Afg3l1 Mitochondrial inner membrane m-AAA protease component AFG3L1 in Mus musculus [Q920A7]

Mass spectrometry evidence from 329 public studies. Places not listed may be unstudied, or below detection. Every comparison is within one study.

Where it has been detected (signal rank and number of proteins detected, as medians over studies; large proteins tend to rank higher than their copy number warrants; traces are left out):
  Hepa 1-6 cells	rank 990 of 7800 (1 study)
  KP-1 cells	rank 780 of 3600 (1 study)
  NSC-34 cells	rank 1200 of 6300 (1 study)
  hepatoma cells	rank 1500 of 8600 (1 study)
  cardiomyocytes	rank 1200 of 5800 (2 studies, 1100 to 1400)
  KPK cells	rank 1000 of 3700 (1 study)
  hepatocytes	rank 1200 of 4900 (4 studies, 1100 to 2000)
  kidney tubules	rank 1400 of 6100 (2 studies, 1300 to 1500)
  sperm	rank 1300 of 4200 (3 studies, 1100 to 2700)
  B16-F10 cells	rank 1700 of 7400 (1 study)
  Neuro-2a cells	rank 1700 of 6900 (3 studies, 1500 to 2200)
  colon epithelium (Mus musculus with Citrobacter rodentium)	rank 1600 of 6300 (1 study)
  E0771 cells	rank 1600 of 6000 (1 study)
  N9 microglia	rank 1800 of 6300 (1 study)
  lymph node T cells	rank 1900 of 7000 (1 study)
  MII oocytes	rank 1700 of 5200 (2 studies, 1600 to 1800)
  MEF cells	rank 1700 of 5100 (1 study)
  late 2-cell embryo	rank 1800 of 5200 (2 studies, 1700 to 1900)
  glomerulus	rank 1900 of 6100 (3 studies, 1400 to 2800)
  Th17 cells	rank 2000 of 6000 (1 study)
  late 1-cell embryo	rank 1900 of 5200 (2 studies, 1800 to 1900)
  T-cell blasts	rank 1700 of 4100 (1 study)
  primary neurons	rank 2500 of 9200 (1 study)
  IMG microglial cells	rank 2300 of 7700 (2 studies, 2000 to 2600)
  right ventricle	rank 1800 of 4900 (3 studies, 760 to 2900)
  left ventricle	rank 1900 of 4900 (4 studies, 790 to 2600)
  gastric epithelial cells	rank 1800 of 4400 (1 study)
  MIN6 cells	rank 2500 of 8300 (1 study)
  Y1 cells	rank 1600 of 3400 (1 study)
  LLC cells	rank 2000 of 5500 (1 study)
  J774A.1 cells	rank 2200 of 5900 (1 study)
  B16 cells	rank 2100 of 5600 (1 study)
  small intestine	rank 2300 of 6900 (1 study)
  MutuDC cells	rank 2300 of 6400 (1 study)
  podocytes	rank 2500 of 7400 (1 study)
  activated CD4+ T cells	rank 2000 of 4800 (1 study)
  testis	rank 2600 of 8400 (3 studies, 1600 to 5000)
  pluripotent stem cells	rank 2400 of 7000 (1 study)
  brown adipose tissue	rank 2000 of 4600 (9 studies, middle half 1300 to 2300)
  immortalized bone marrow-derived macrophages	rank 2100 of 5100 (3 studies, 1100 to 3200)
  bone marrow inflammatory monocytes	rank 2500 of 6700 (1 study)
  cerebral cortex	rank 2500 of 7100 (4 studies, 1400 to 5500)
  kidney	rank 2400 of 5800 (18 studies, middle half 1800 to 2800)
  heart	rank 2200 of 4800 (15 studies, middle half 1900 to 2600)
  retinal progenitor cells	rank 2100 of 4700 (1 study)
  liver	rank 2300 of 5400 (58 studies, middle half 1900 to 2600)
  colon epithelial cells	rank 2400 of 5800 (4 studies, 2200 to 2900)
  thoracic aorta	rank 2800 of 7900 (1 study)
  Th2 cells	rank 2700 of 7200 (2 studies, 1600 to 3800)
  MH22a cells	rank 2500 of 6300 (1 study)
  intestinal organoids	rank 2300 of 5300 (2 studies, 2200 to 2400)
  hematopoietic progenitor cells	rank 2600 of 6600 (1 study)
  activated B cells	rank 2800 of 7800 (2 studies, 2600 to 3000)
  RAW264.7 cells	rank 2400 of 5700 (2 studies, 2400 to 2500)
  embryonic stem cells	rank 2300 of 5200 (20 studies, middle half 1800 to 2900)
  blastocyst	rank 2300 of 5200 (2 studies, 1600 to 3100)
  heart left ventricle	rank 2300 of 5000 (3 studies, 1300 to 2500)
  small intestine epithelium	rank 2300 of 4900 (1 study)
  ML-1 cells	rank 2700 of 7000 (1 study)
  striatum	rank 3000 of 8300 (2 studies, 1800 to 4200)
  spinal cord stem cell cultures	rank 2400 of 4900 (1 study)
  adipose tissue	rank 2700 of 6500 (1 study)
  heart infarct border zone	rank 1800 of 2900 (1 study)
  BMA3.1A7 cells	rank 2600 of 5500 (1 study)
  LM3 cells	rank 2700 of 5800 (1 study)
  cortical neurons (Mus musculus with West Nile virus)	rank 2500 of 4800 (1 study)
  blood progenitor cells	rank 3200 of 8300 (1 study)
  muscle	rank 2100 of 3500 (1 study)
  cortical astrocytes	rank 2900 of 6500 (1 study)
  cytotoxic T cells	rank 2900 of 6600 (5 studies, 2200 to 3100)
  pancreatic epithelial cells	rank 2700 of 5400 (1 study)
  embryonic fibroblasts	rank 3000 of 6500 (15 studies, middle half 2600 to 3500)
  pancreatic islets	rank 3400 of 8400 (3 studies, 2900 to 4900)
  mIMCD-3 cells	rank 2600 of 5100 (2 studies, 2500 to 2700)
  cancer-associated fibroblasts	rank 2800 of 5500 (1 study)
  NIH-3T3 cells	rank 2700 of 5300 (6 studies, 1900 to 3400)
  gonadal adipose tissue	rank 3000 of 6400 (1 study)
  soleus muscle	rank 2600 of 4900 (4 studies, 2300 to 3100)
  immortalized macrophages	rank 2600 of 4900 (1 study)
  spermatogonia	rank 3200 of 7300 (1 study)
  stomach	rank 3300 of 7700 (3 studies, 2600 to 4600)
  primary hepatocytes	rank 2700 of 4900 (2 studies, 2100 to 3200)
  spinal cord macrophages	rank 3500 of 8400 (1 study)
  embryo	rank 2800 of 5400 (2 studies, 1800 to 3900)
  C2C12 cells	rank 3000 of 6100 (2 studies, 2900 to 3100)
  quadriceps muscle	rank 2700 of 4700 (2 studies, 1700 to 3600)
  GT1-7 cells	rank 2400 of 3700 (1 study)
  large intestine	rank 3300 of 7300 (1 study)
  BV-2 cells	rank 3100 of 6200 (3 studies, 1900 to 3500)
  cortical neurons	rank 3100 of 6500 (4 studies, 2600 to 3300)
  cultured hippocampal neurons	rank 2600 of 4400 (1 study)
  osteoclasts	rank 2300 of 3400 (1 study)
  spermatocytes	rank 3300 of 7000 (1 study)
  distal colon	rank 3100 of 6000 (1 study)
  primary myoblasts	rank 2900 of 5000 (2 studies, 2200 to 3500)
  round spermatids	rank 3400 of 7000 (1 study)
  proximal colon	rank 3100 of 5900 (1 study)
  oocytes	rank 2500 of 3700 (3 studies, 430 to 2500)
  intestinal epithelial cells	rank 3500 of 7300 (1 study)
  Ba/F3 cells	rank 3000 of 5300 (2 studies, 2500 to 3500)
  bone marrow	rank 3600 of 7600 (2 studies, 3100 to 4100)
  ileum	rank 3300 of 6100 (1 study)
  cardiac outflow tract	rank 3300 of 6200 (1 study)
  muscle stem cells	rank 3500 of 6900 (1 study)
  neural stem cells	rank 3400 of 6500 (2 studies, 2300 to 4600)
  spleen	rank 3800 of 8100 (4 studies, 3200 to 5800)
  CD8+ T cells	rank 3600 of 7100 (9 studies, middle half 2500 to 4500)
  tenocytes	rank 3400 of 6200 (1 study)
  lung adenocarcinoma cells	rank 3200 of 5500 (1 study)
  hippocampal neurons	rank 3700 of 7300 (2 studies, 3500 to 3900)
  T cells	rank 3600 of 6800 (2 studies, 3000 to 4200)
  pancreatic cancer cells	rank 3700 of 7100 (1 study)
  subcutaneous adipose tissue	rank 4100 of 8700 (1 study)
  retina	rank 3800 of 7300 (3 studies, 3100 to 5400)
  gastruloids	rank 3200 of 5000 (1 study)
  bone marrow-derived macrophages	rank 3700 of 6500 (3 studies, 3200 to 3800)
  microglia	rank 4200 of 8500 (2 studies, 4000 to 4500)
  B cells	rank 3900 of 7000 (2 studies, 3600 to 4100)
  skeletal muscle	rank 3800 of 6500 (3 studies, 1300 to 4100)
  mini-oocytes	rank 3600 of 6000 (1 study)
  macrophages	rank 3500 of 5500 (2 studies, 3200 to 3800)
  colon	rank 4400 of 8800 (3 studies, 1400 to 5800)
  visceral adipose tissue	rank 4400 of 8700 (1 study)
  mast cells	rank 3800 of 6600 (1 study)
  brain	rank 4200 of 7700 (8 studies, middle half 3500 to 4600)
  somites	rank 4100 of 7500 (1 study)
  anterior presomitic mesoderm	rank 4100 of 7500 (1 study)
  brain endothelial cells	rank 4100 of 7200 (1 study)
  fibroblasts	rank 4300 of 7900 (1 study)
  pancreas	rank 4100 of 7400 (2 studies, 3800 to 4500)
  kidney glomerulus	rank 4500 of 8800 (1 study)
  cerebellum	rank 3900 of 6500 (4 studies, 2100 to 4700)
  subcutaneous white adipose tissue	rank 4000 of 7100 (2 studies, 2900 to 5200)
  CGR8 cells	rank 3800 of 6000 (1 study)
  thymus	rank 4400 of 7900 (2 studies, 3800 to 5000)
  posterior presomitic mesoderm	rank 4300 of 7400 (1 study)
  CD4+ T cells	rank 4300 of 7200 (4 studies, 3400 to 5000)
  γδT17 cells	rank 4000 of 6100 (1 study)
  glomeruli	rank 5100 of 9700 (1 study)
  lung	rank 4900 of 8800 (4 studies, 3400 to 5600)
  diaphragm	rank 4200 of 6100 (1 study)
  ovary	rank 4400 of 6900 (2 studies, 3400 to 5400)
  intestine	rank 4700 of 7800 (2 studies, 4400 to 5100)
  gonadal white adipocytes	rank 4700 of 7600 (1 study)
  embryo head	rank 4700 of 7400 (1 study)
  forearm bone	rank 4400 of 6400 (1 study)
  forebrain	rank 4900 of 7600 (1 study)
  lung fibroblasts	rank 4900 of 7100 (1 study)

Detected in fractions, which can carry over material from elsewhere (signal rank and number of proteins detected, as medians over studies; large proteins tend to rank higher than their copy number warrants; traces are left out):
  brown adipose tissue, mitochondria	rank 400 of 4300 (1 study)
  heart, mitochondria	rank 620 of 3000 (1 study)
  brown adipocytes, mitochondria	rank 720 of 3200 (1 study)
  heart, membranes	rank 950 of 4900 (1 study)
  striatum, synaptosomes	rank 1200 of 7800 (1 study)
  bone marrow, membranes	rank 2400 of 8500 (1 study)

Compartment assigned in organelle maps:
  mitochondrion	cortical neurons, liver, E14TG2a cells

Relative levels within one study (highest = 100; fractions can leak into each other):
  brown adipose tissue mitochondria 100, heart mitochondria 43, kidney mitochondria 39, liver mitochondria 33
  left ventricle 100, right ventricle 96, right atrium 29, left atrium 25
  BV-2 cells 100, cultured microglia 9, microglia 3
  kidney 100, liver 83, brain 37
  heart 100, kidney 97, stomach 82, liver 81, down to brain 45
  fractions of 4T1 cells: blebbisomes 100, 2800 g pellet 42, motile vesicles 40, large extracellular vesicles 11, down to small extracellular vesicles 2

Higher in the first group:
  LPS + IL-4 stimulation vs naive [primary B cells from mouse lymph nodes, activated in culture]: 3× (n=3)
  activated vs naive [primary B cells from mouse lymph nodes]: 3× (n=3)
  LPS and IL-4 (24 h) vs naive [CD19+ B cells sorted from lymph nodes of adult C57BL/6 mice]: 1.7× (n=3)
  anti-CD40 + IL-4 (40 h) vs naive [B cells purified from lymph nodes of adult C57BL/6 mice]: 2.8× (n=3)
  anti-IgM (40 h) vs naive [B cells purified from lymph nodes of adult C57BL/6 mice]: 2× (n=3)
  anti-IgM + anti-CD40 (40 h) vs naive [B cells purified from lymph nodes of adult C57BL/6 mice]: 2.3× (n=3)
  anti-IgM + anti-CD40 + IL-4 (40 h) vs naive [B cells purified from lymph nodes of adult C57BL/6 mice]: 3× (n=3)
  anti-IgM + IL-4 (40 h) vs naive [B cells purified from lymph nodes of adult C57BL/6 mice]: 3.1× (n=3)
  cold (6 °C) for 24 h vs thermoneutrality (30 °C) [crude mitochondrial fraction from brown adipose tissue of adult mice]: 1.5× (n=3)
  CD3/CD28 stimulation for 48 h vs not stimulated, Foxk1 knockout [CD8+ T cells from wild-type mice]: 3× (n=4)
  COX10 knockout vs wild type [gastrocnemius muscle of adult male mice]: 2.4× (n=3)
  Ssbp1 knockout vs control [ultrapure mitochondria isolated from hearts of 11-week-old mice]: 2.5× (n=5)
  Ssbp1 knockout vs control [ultrapure mitochondria isolated from hearts of 17-week-old mice]: 3.8× (n=5)
  cardiac-specific Cox10 knockout vs wild type [heart of young mice]: 1.4× (n=5)
  Polrmt knockout vs control [Percoll-purified mitochondria from hearts of mice]: 9.4× (n=9)
  Mterf4 knockout vs control [Percoll-purified mitochondria from hearts of mice]: 9.6× (n=4)
  Lrpprc knockout vs control at 7 weeks of age [Percoll-purified mitochondria from hearts of mice]: 3× (n=4)
  LPS (6 h) vs untreated, in MARCKS knockout cells [immortalized mouse macrophages with CRISPR MARCKS knockout]: 3.9× (n=3)
  LPS (24 h) vs untreated, in MARCKS knockout cells [immortalized mouse macrophages with CRISPR MARCKS knockout]: 4.8× (n=3)
  4 weeks vs 1 week of age [kidney of C57BL/6J mice]: 1.8× (n=10)
  DEN-induced tumor vs saline-treated liver [mitochondria isolated from liver of adult C3H/HeJ mice]: 1.6× (n=8)
  IMT vs vehicle, both on a chow diet [liver tissue of adult male C57BL/6N mice on a chow diet]: 2.3× (n=3)
  IMT vs vehicle, both on a high-fat diet [liver tissue of adult male C57BL/6N mice on a high-fat diet]: 2.4× (n=3)
  IMT vs vehicle, both on a chow diet [ultrapure mitochondria isolated from liver of adult male C57BL/6N mice on a chow diet]: 1.8× (n=3)
  IMT vs vehicle, both on a high-fat diet [ultrapure mitochondria isolated from liver of adult male C57BL/6N mice on a high-fat diet]: 2.1× (n=3)
  liver-specific Lonp1 knockout vs wild type [liver of mice]: 3× (n=3)
  24 h 2D culture of primary hepatocytes vs whole liver [primary hepatocytes isolated from liver of adult male C57BL/6NTac mice and 2D-cultured vs liver of adult male C57BL/6NTac mice]: quantified only in Cultured 24 h (n=8)
  cold (5 °C) vs thermoneutral (30 °C), 3 weeks [subcutaneous white adipose tissue of male C57BL/6J mice]: 2.6× (n=5)

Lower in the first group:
  rapamycin vs no rapamycin, both with anti-IgM + anti-CD40 + IL-4 [primary B cells from mouse lymph nodes, activated in culture]: 1.5× (n=3)
  Usp30 knockout vs wild type, IL-2 maintained [in vitro activated cytotoxic T lymphocytes from mouse, maintained in IL-2]: 4× (n=4)
  Usp30 knockout vs wild type, both restimulated with anti-CD3 for 4.5 h [in vitro activated cytotoxic T lymphocytes from mouse, maintained in IL-2]: 4.1× (n=4)
  Usp30 knockout vs wild type, both restimulated with anti-CD3 for 4.5 h plus cycloheximide [in vitro activated cytotoxic T lymphocytes from mouse, maintained in IL-2]: 4.5× (n=4)
  serum/LIF steady state vs 2iL ground state [mouse E14Tg2a embryonic stem cells]: 1.9× (n=3)
  Rbm20 R636Q knock-in vs wild type [NP-40 soluble fraction of left ventricles of 14-17 week old mice]: 1.3× (n=6)
  hepatocyte-specific Atg7 knockout vs control [cytoplasmic fraction of livers from 3-month-old C57BL/6 mice]: 1.8×
  IgE and IL-4 vs untreated [cultured primary mouse mast cells]: 1.6× (n=4)
  postnatal day 5 vs day 2 [oocytes isolated from mouse ovaries]: 1.8× (n=6)
  Pkp2 conditional knockout vs control [right ventricle of mice]: 1.5× (n=5)

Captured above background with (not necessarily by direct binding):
  HA ribosome pull-down vs control without HA, sham surgery [TRAP eluates from hearts of RiboTag mice]: 3.3× (n=4)

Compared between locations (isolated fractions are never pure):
  MoVes vs small EVs [extracellular vesicles from mouse 4T1 breast cancer cells]: 29× higher (n=3)
  MoVes vs large EVs [extracellular vesicles from mouse 4T1 breast cancer cells]: 3.3× higher (n=3)
  heart vs brown adipose tissue [Mus musculus mitochondria]: 2.1× lower (n=5)
  kidney vs brain [Mus musculus]: 2.7× higher (n=2)
  kidney vs liver, ZT4 [Mus musculus nuclear extract]: 1.8× lower (n=3)
  left atrium vs left ventricle [heart tissue of mice]: 3.9× lower (n=3)
  liver vs brain [Mus musculus]: 2.2× higher (n=2)
  lung vs liver, ZT10 [Mus musculus nuclear extract]: 2.9× lower (n=3)
  nucleus vs cytosol [mouse neural stem cells]: 1.8× higher (n=4)
  right atrium vs right ventricle [heart tissue of mice]: 2.7× lower (n=3)
  exosomes vs parental cell lysate [Mus musculus T-cell blasts]: 2.5× higher (n=3)

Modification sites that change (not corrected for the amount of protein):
  S91 phosphorylation (Q920A7): ruxolitinib and EPO vs EPO alone, wild-type JAK2 [mouse Ba/F3 pro-B cells expressing JAK2]: 1.8× lower (n=4)
  S91 phosphorylation (Q920A7): MEK inhibitor vs DMSO [mouse Ba/F3 pro-B cells expressing JAK2 V617F]: 2.9× higher (n=4)